Rnf216 E3 ubiquitin-protein ligase RNF216, Mus musculus

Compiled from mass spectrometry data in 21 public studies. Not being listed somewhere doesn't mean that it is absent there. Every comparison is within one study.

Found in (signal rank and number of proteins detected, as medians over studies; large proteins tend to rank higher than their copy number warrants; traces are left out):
- mini-oocytes | no. 2400 of 6000 (1 study)
- hepatoma cells | no. 3400 of 8600 (1 study)
- spermatocytes | no. 3100 of 7000 (1 study)
- B cells | no. 3200 of 7500 (1 study)
- embryonic stem cells | no. 3700 of 6800 (2 studies, 3000 to 4400)
- spermatogonia | no. 3900 of 5900 (2 studies, 3000 to 4700)
- posterior presomitic mesoderm | no. 4500 of 7800 (1 study)
- anterior presomitic mesoderm | no. 4600 of 7800 (1 study)
- round spermatids | no. 4500 of 7000 (1 study)
- testis | no. 4900 of 8400 (3 studies, 1900 to 5200)
- ML-1 cells | no. 4600 of 7100 (1 study)
- somites | no. 4900 of 7800 (1 study)
- blood progenitor cells | no. 5200 of 8300 (1 study)
- IMG microglial cells | no. 5400 of 8300 (1 study)
- primary neurons | no. 5800 of 9200 (1 study)
- lung | no. 6700 of 9700 (1 study)

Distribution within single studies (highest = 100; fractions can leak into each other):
- 8-cell embryo 100, morula 85, 4-cell embryo 65, late 2-cell embryo 63, down to late 1-cell embryo 28

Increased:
- B cells purified from lymph nodes of adult C57BL/6 mice; anti-CD40 (40 h) vs naive: 2.4× (n=3)
- B cells purified from lymph nodes of adult C57BL/6 mice; anti-CD40 + IL-4 (40 h) vs naive: 2.2× (n=3)
- B cells purified from lymph nodes of adult C57BL/6 mice; anti-IgM + anti-CD40 (40 h) vs naive: 2× (n=3)
- decellularized extracellular matrix of colon from mice; DSS colitis day 10 vs healthy: 1.7× (n=5)
- oocyte-like cells (mini-oocytes) induced in culture from mouse embryonic stem cells vs fully grown oocytes collected from ovaries of mice; 4F mini-oocytes (day 21) vs in vivo fully grown oocytes: 2.7× (n=3)
- oocyte-like cells (mini-oocytes) induced in culture from mouse embryonic stem cells vs fully grown oocytes collected from ovaries of mice; 8F mini-oocytes (day 21) vs in vivo fully grown oocytes: 1.9× (n=3)
- oocytes isolated from mouse ovaries; postnatal day 15 vs day 10: 1.9× (n=6)

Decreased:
- splenic follicular B cells from mice, sorted and activated in culture with anti-IgM and IL-4 for 24 h; Myc knockout vs control: 1.6× (n=3)
- sorted male germ cells from mouse testis; early pachytene vs zygotene spermatocytes: 2.1× (n=3)

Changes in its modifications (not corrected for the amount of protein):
- S719 phosphorylation (Q9NWF9): Erk1-knockout, Erk2-null mouse embryonic stem cells expressing analogue-sensitive Erk2 Q103A and inducible cRAF-ErT2; 1-NM-PP1 vs DMSO pretreatment, both with 4OHT induction: 1.9× lower (n=3)